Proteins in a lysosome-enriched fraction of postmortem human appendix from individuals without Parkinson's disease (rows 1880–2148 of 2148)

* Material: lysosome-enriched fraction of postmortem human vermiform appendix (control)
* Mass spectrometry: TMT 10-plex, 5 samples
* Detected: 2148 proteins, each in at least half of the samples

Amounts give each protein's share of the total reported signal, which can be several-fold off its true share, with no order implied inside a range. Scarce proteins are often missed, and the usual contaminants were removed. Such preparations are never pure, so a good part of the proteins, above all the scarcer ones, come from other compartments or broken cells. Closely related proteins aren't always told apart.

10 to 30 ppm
* ABCB5 [usual location: cell membrane]
* ABCC4 [usual location: basolateral cell membrane and apical cell membrane]
* AGK
* AK4 [usual location: mitochondrion]
* ALAD
* ALDH1L1
* ALDOB [usual location: cytoplasm and cytosol]
* ALPL [usual location: cell membrane and extracellular vesicle membrane]
* ANKRD44
* ARFIP1
* ARHGAP25
* ARRB1 [usual location: cytoplasm and nucleus]
* ASMTL
* ATP11C
* ATP6V1H [usual location: cytoplasmic vesicle and clathrin-coated vesicle membrane]
* ATXN2L
* BIN2 [usual location: cytoplasm and cell projection]
* BLMH [usual location: cytoplasm and cytoplasmic granule]
* C1QBP [usual location: mitochondrion and nucleus]
* CAMK2G
* CD4 [usual location: cell membrane]
* CD6 [usual location: cell membrane and secreted]
* CDS2 [usual location: endoplasmic reticulum]
* CLEC3B
* COMP [usual location: secreted and extracellular space]
* COMT [usual location: cytoplasm and cell membrane]
* CPNE2 [usual location: cytoplasm and nucleus]
* CPS1 [usual location: mitochondrion and nucleus]
* CR1 [usual location: membrane]
* CRMP1 [usual location: cytoplasm and cytoskeleton]
* CRYL1
* CSNK2A2
* CTPS1
* CTSH
* CUL1
* CUL3
* DBH [usual location: cytoplasmic vesicle and secretory vesicle lumen]
* DBT [usual location: mitochondrion]
* DCTN4 [usual location: cytoplasm and cytoskeleton]
* DCXR [usual location: membrane]
* DDX23 [usual location: nucleus and chromosome]
* DDX39A [usual location: nucleus and cytoplasm]
* DNAJA1 [usual location: membrane and cytoplasm]
* DNAJB4 [usual location: cytoplasm and cell membrane]
* DNASE1L1 [usual location: endoplasmic reticulum]
* DOP1B
* DUT [usual location: nucleus and mitochondrion]
* ECHDC1
* EFL1
* EFTUD2 [usual location: nucleus]
* EHD3 [usual location: recycling endosome membrane and cell membrane]
* EIF6 [usual location: cytoplasm and nucleus]
* ELAVL1 [usual location: cytoplasm and nucleus]
* ENPP4 [usual location: cell membrane]
* ENTPD3 [usual location: cell membrane]
* ERAP1 [usual location: endoplasmic reticulum]
* ERAP2 [usual location: endoplasmic reticulum]
* ETFDH
* EXOC1 [usual location: midbody and midbody ring]
* EXOC5 [usual location: cytoplasm and midbody]
* FABP6 [usual location: cytoplasm and membrane]
* FAS [usual location: cell membrane and membrane raft]
* FKBP7 [usual location: endoplasmic reticulum]
* FMNL2
* FOCAD
* FUCA1 [usual location: lysosome]
* GBF1
* GGCT
* GIMAP1 [usual location: endoplasmic reticulum and Golgi]
* GIMAP1-GIMAP5
* GLRX [usual location: cytoplasm]
* GMPPB [usual location: cytoplasm]
* GMPS [usual location: cytoplasm and cytosol]
* GNAO1 [usual location: cell membrane and membrane]
* GNL1
* GNS [usual location: lysosome]
* GOLGA3
* GPC4 [usual location: cell membrane and secreted]
* GPRIN3
* GRPEL1 [usual location: mitochondrion]
* GSTM5 [usual location: cytoplasm]
* H2AX [usual location: nucleus and chromosome]
* H2AZ2 [usual location: nucleus and chromosome]
* HBG1
* HLA-E [usual location: cell membrane and Golgi]
* HMOX2 [usual location: microsome membrane and endoplasmic reticulum]
* HNRNPH2 [usual location: nucleus and nucleoplasm]
* HOOK3 [usual location: cytoplasm and cytoskeleton]
* HPRT1 [usual location: cytoplasm]
* HRAS [usual location: cell membrane and Golgi]
* HSPA13 [usual location: microsome and endoplasmic reticulum]
* HTRA1 [usual location: cell membrane and secreted]
* IFIT3 [usual location: cytoplasm and mitochondrion]
* ITCH [usual location: cell membrane and cytoplasm]
* ITGB7
* ITIH3 [usual location: secreted]
* ITM2B [usual location: Golgi and cell membrane]
* KLC4
* LAMTOR2 [usual location: late endosome membrane and lysosome]
* LCK [usual location: cell membrane and cytoplasm]
* LGALS7 [usual location: cytoplasm and nucleus]
* LGALS9 [usual location: cytoplasm and nucleus]
* LILRB4 [usual location: cell membrane]
* LIPA [usual location: lysosome]
* MACF1 [usual location: cytoplasm and cytoskeleton]
* MAP2K4 [usual location: cytoplasm and nucleus]
* MCCC1 [usual location: mitochondrion]
* MPP1 [usual location: cell membrane and cell projection]
* MSN
* MYG1 [usual location: nucleus and nucleoplasm]
* MYH4 [usual location: cytoplasm and myofibril]
* NAALAD2
* NAE1 [usual location: cell membrane]
* NAPB [usual location: membrane]
* NAXD [usual location: mitochondrion]
* NCF4 [usual location: cytoplasm and cytosol]
* NDUFB4 [usual location: mitochondrion]
* NDUFV2
* NUDCD1 [usual location: cytoplasm and nucleus]
* OLFML1 [usual location: secreted]
* PALM2AKAP2 [usual location: apical cell membrane]
* PCNA [usual location: nucleus]
* PDE12
* PIK3AP1 [usual location: cytoplasm and cell membrane]
* PIP4K2B
* PITRM1 [usual location: mitochondrion]
* PLVAP [usual location: cell membrane and membrane]
* PLXDC2 [usual location: membrane]
* PNP [usual location: cytoplasm]
* POLR2H [usual location: nucleus and nucleolus]
* PPL
* PPM1B [usual location: cytoplasm and cytosol]
* PPP1R9B [usual location: cytoplasm and cytoskeleton]
* PPP2R5E [usual location: cytoplasm]
* PREB
* PRG3 [usual location: cytoplasmic granule]
* PRKAA1
* PRPSAP2
* PTBP3
* PTPRN
* PZP [usual location: secreted]
* QSOX1 [usual location: Golgi and secreted]
* RAB12 [usual location: recycling endosome membrane and lysosome]
* RAB22A [usual location: endosome membrane and cell membrane]
* RAB3D [usual location: cell membrane]
* RAB5A [usual location: cell membrane and early endosome membrane]
* RBMX [usual location: nucleus]
* RBP2 [usual location: cytoplasm]
* RDH11 [usual location: endoplasmic reticulum]
* REPS1 [usual location: membrane and clathrin-coated pit]
* RHOA [usual location: cell membrane and cytoplasm]
* RNASE2 [usual location: lysosome and cytoplasmic granule]
* RPL36A [usual location: cytoplasm]
* RPLP1
* RRAGA [usual location: cytoplasm and nucleus]
* SAA1 [usual location: secreted]
* SAE1 [usual location: nucleus]
* SEC24A
* SEPTIN7
* SEPTIN8
* SFXN3 [usual location: mitochondrion]
* SH3KBP1
* SLC25A6 [usual location: mitochondrion and membrane]
* SLC9A3 [usual location: apical cell membrane and cell membrane]
* SLC9A6 [usual location: endosome membrane and recycling endosome membrane]
* SMAP2 [usual location: cytoplasm]
* SMIM24 [usual location: membrane]
* SPON1 [usual location: secreted and extracellular space]
* SPTAN1
* SRSF5
* STK11IP
* STX11 [usual location: membrane and Golgi]
* SYNCRIP
* TAOK1 [usual location: cytoplasm]
* THBD [usual location: membrane]
* TLR2 [usual location: membrane and cytoplasmic vesicle]
* TMOD3 [usual location: cytoplasm and cytoskeleton]
* TNS2
* TPR [usual location: nucleus and nuclear pore complex]
* TRAPPC11 [usual location: Golgi]
* TRARG1 [usual location: cell membrane and endomembrane system]
* TRIP6 [usual location: cytoplasm and cytoskeleton]
* TUBB [usual location: cytoplasm and cytoskeleton]
* USH1C [usual location: cytoplasm and cytosol]
* USP47
* VCAM1 [usual location: cell membrane and secreted]
* VPS50
* WASHC4
* WDFY4 [usual location: early endosome and endoplasmic reticulum]
* WDR44
* XPOT [usual location: nucleus and cytoplasm]

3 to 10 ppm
* ACADS [usual location: mitochondrion]
* ALDH18A1
* ALDH1A2 [usual location: cytoplasm]
* ALPI [usual location: cell membrane]
* ANXA6 [usual location: cytoplasm and melanosome]
* ANXA8L1
* AP1G2
* APOBR [usual location: cell membrane]
* APPL2
* ARHGEF6
* ARL6IP5 [usual location: endoplasmic reticulum and cell membrane]
* C4B [usual location: secreted and synapse]
* CCAR2
* CCDC47 [usual location: endoplasmic reticulum and rough endoplasmic reticulum membrane]
* CD37 [usual location: cell membrane]
* CDC42BPB
* CNOT2 [usual location: cytoplasm and nucleus]
* COASY [usual location: cytoplasm and mitochondrion]
* COX7A2 [usual location: mitochondrion]
* CRK [usual location: cytoplasm and cell membrane]
* DNPH1 [usual location: cytoplasm and nucleus]
* DOCK1
* EIF4G3
* ENG [usual location: cell membrane]
* EPPK1
* F9
* FRK [usual location: cytoplasm and nucleus]
* G3BP1 [usual location: cytoplasm and cytosol]
* GIMAP8 [usual location: endoplasmic reticulum and Golgi]
* HFE [usual location: cell membrane]
* HSPA12B
* HTT [usual location: cytoplasm and nucleus]
* INA
* ITLN2 [usual location: secreted]
* KRT7 [usual location: cytoplasm]
* LBP [usual location: secreted and cytoplasmic granule membrane]
* MAP1A [usual location: cytoplasm and cytoskeleton]
* MBOAT7 [usual location: endoplasmic reticulum]
* MGLL
* NMNAT1 [usual location: nucleus]
* NPY [usual location: secreted and cytoplasmic vesicle]
* NT5C2 [usual location: cytoplasm and cytosol]
* PADI2
* PDE5A
* PDXDC1
* PLD1
* PPP2CB [usual location: cytoplasm and nucleus]
* PPP2R2A
* PRPSAP1
* PTK2B [usual location: cytoplasm and perinuclear region]
* RAB3B [usual location: cell membrane and Golgi]
* RAB43 [usual location: cytoplasmic vesicle and phagosome]
* RAB6A [usual location: Golgi and cytoplasmic vesicle]
* RPL36AL [usual location: cytoplasm]
* RPS10-NUDT3
* SDF2L1 [usual location: endoplasmic reticulum]
* SEL1L
* SEPTIN1 [usual location: cytoplasm and cytoskeleton]
* SH3D19 [usual location: cytoplasm and nucleus]
* SLC1A4 [usual location: membrane and melanosome]
* SNAP91 [usual location: cell membrane and membrane]
* SNRPD3 [usual location: cytoplasm and cytosol]
* TAGLN3
* TMOD1 [usual location: cytoplasm and cytoskeleton]
* UBE2K [usual location: cytoplasm]
* UGGT2
* UGT2A3 [usual location: membrane]
* UNC13D [usual location: cytoplasm and membrane]
* WDR81 [usual location: early endosome membrane and late endosome membrane]
* YBX3

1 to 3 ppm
* ABCB8
* ARHGEF7
* CAB39L
* DIP2B
* HIP1R
* PDXK
* PLCD1

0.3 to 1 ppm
* MGAM2 [usual location: membrane]